MYOZ2 – Calsarcin 1 in Sus scrofa [Q1AG08]

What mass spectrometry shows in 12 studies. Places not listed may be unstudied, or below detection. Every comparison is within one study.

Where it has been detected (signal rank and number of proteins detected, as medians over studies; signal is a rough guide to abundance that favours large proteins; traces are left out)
* heart left ventricle — rank 60 of 2400 (2 studies, 52 to 68)
* heart — rank 110 of 1400 (1 study)
* longissimus dorsi muscle — rank 250 of 5100 (1 study)
* heart — rank 180 of 2400 (1 study)
* skeletal muscle — rank 240 of 1900 (2 studies)
* fermented sausage (Sus scrofa with Lactococcus lactis) — rank 370 of 1900 (1 study)
* skeletal muscle — rank 270 of 780 (1 study)
* artery — rank 490 of 2100 (1 study)
* vocal fold — rank 840 of 1600 (1 study)

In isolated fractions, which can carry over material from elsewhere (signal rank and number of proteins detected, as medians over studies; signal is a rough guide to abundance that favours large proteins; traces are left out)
* heart, extracellular matrix — rank 46 of 530 (1 study)

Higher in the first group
* storage at -2 C for 25 days vs fresh — exudate from pork longissimus lumborum muscle, peptides below 10 kDa — 5.9× (n=3)
* storage at 4 C for 15 days vs fresh — exudate from pork longissimus lumborum muscle, peptides below 10 kDa — 3.7× (n=3)